**Scinderin (SCIN) in Chlorocebus sabaeus**

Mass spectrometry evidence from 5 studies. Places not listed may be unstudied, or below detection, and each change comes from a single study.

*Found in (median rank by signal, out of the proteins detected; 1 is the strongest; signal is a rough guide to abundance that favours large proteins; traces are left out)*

Vero E6 cells	no. 520 of 5100 (2 studies, 230 to 810)
Vero E6 cells (Chlorocebus sabaeus with Severe acute respiratory syndrome coronavirus 2)	no. 570 of 4300 (4 studies, 290 to 1100)
COS-7 cells	no. 3600 of 7900 (1 study)